## Polar metabolites of tumour-associated myeloid cells isolated from human glioblastoma

Myeloid cells infiltrating glioblastoma were purified from patient tumours by magnetic bead selection, and their polar metabolites were measured by hydrophilic-interaction LC-MS. These tumour-associated myeloid cells express glycine amidinotransferase (GATM), the first enzyme of creatine synthesis, which makes guanidinoacetate from arginine and glycine. The study proposes that they supply creatine to tumour cells in hypoxic regions, which take it up through the transporter SLC6A8.

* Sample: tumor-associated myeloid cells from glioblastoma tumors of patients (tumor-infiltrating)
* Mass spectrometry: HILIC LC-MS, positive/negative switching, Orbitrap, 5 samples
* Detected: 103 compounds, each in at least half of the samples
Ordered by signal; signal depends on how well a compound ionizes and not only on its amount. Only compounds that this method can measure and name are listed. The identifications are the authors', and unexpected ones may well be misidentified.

* Lactic acid
* Citric acid or Isocitric acid
* Betaine
* Spermidine
* Choline
* N1-Acetylspermidine or N8-Acetylspermidine
* Carnitine
* Malic acid
* Creatine
* Leucine or Isoleucine — detected in 3 of 5
* Spermine
* Taurine
* Glutathione
* Arginine
* Phosphocholine
* Succinic acid
* Glutamic acid
* Proline
* Methylmalonic acid — detected in 4 of 5
* Fructose 1,6-bisphosphate or Fructose 2,6-bisphosphate
* Putrescine
* Citramalic acid
* N-Acetylaspartic acid
* Phenylalanine — detected in 4 of 5
* Glutamine
* Histidine
* Homoserine or Threonine
* IMP
* Phosphocreatine
* N-Acetyl-beta-alanine
* Nicotinamide
* Fumaric acid — detected in 4 of 5
* 2-Oxoglutaric acid
* Aspartic acid
* Citraconic acid
* Methionine
* N-Acetylalanine
* Itaconic acid
* AMP
* beta-Alanine
* Glutathione disulfide
* Phosphoenolpyruvic acid — detected in 4 of 5
* Glycine — detected in 3 of 5
* Gulonolactone
* Valine — detected in 3 of 5
* 2-Phosphoglyceric acid or 3-Phosphoglyceric acid — detected in 4 of 5
* Glyceric acid
* Cysteine — detected in 3 of 5
* Dehydroascorbic acid — detected in 3 of 5
* Guanidoacetic acid
* GABA — detected in 3 of 5
* Adenosine — detected in 4 of 5
* Lysine — detected in 3 of 5
* 2-Hydroxyglutaric acid — detected in 3 of 5
* Ornithine
* Serine
* ADP
* Tyrosine
* Hypoxanthine
* Acetylcholine
* GMP
* Dopamine or Octopamine
* Urea
* Fructose 6-phosphate or Glucose 1-phosphate — detected in 3 of 5
* Cystathionine — detected in 4 of 5
* Pentose phosphate — detected in 4 of 5
* Aconitic acid — detected in 3 of 5
* ATP — detected in 4 of 5
* Glucose 6-phosphate — detected in 4 of 5
* Histamine — detected in 4 of 5
* UMP — detected in 4 of 5
* Tryptophan
* UDP — detected in 3 of 5
* Glycerol 2-phosphate or Glycerol 3-phosphate — detected in 3 of 5
* Gluconolactone — detected in 4 of 5
* GDP — detected in 4 of 5
* Phenethylamine — detected in 3 of 5
* 6-Phosphogluconic acid — detected in 4 of 5
* CDP-choline — detected in 4 of 5
* Tyramine — detected in 3 of 5
* Inosine — detected in 4 of 5
* Asparagine — detected in 4 of 5
* Norepinephrine or Pyridoxine — detected in 3 of 5
* Imidazoleacetic acid
* NAD+ — detected in 4 of 5
* N-Acetylhexosamine
* Guanine — detected in 4 of 5
* CMP — detected in 3 of 5
* Xanthine
* UDP-glucose — detected in 3 of 5
* NG-Monomethyl-L-arginine — detected in 4 of 5
* Glycylglycine — detected in 3 of 5
* Pantothenic acid — detected in 3 of 5
* N-Acetylglucosamine 1-phosphate or N-Acetylglucosamine 6-phosphate — detected in 3 of 5
* N-Acetyldopamine — detected in 4 of 5
* Serotonin — detected in 3 of 5
* Carbamoyl phosphate — detected in 3 of 5
* 3-Methoxytyramine — detected in 3 of 5
* Uridine — detected in 3 of 5
* Homovanillic acid — detected in 3 of 5
* NADP+ — detected in 3 of 5
* Pyridoxine — detected in 3 of 5
* CDP — detected in 3 of 5

Creatine ranks high, and its precursor guanidinoacetic acid and its phosphorylated form phosphocreatine are also detected, consistent with an active creatine pathway. N-acetylaspartic acid and GABA are metabolites typical of brain tissue. They suggest some carry-over from the surrounding tumour or brain into the bead-isolated cells.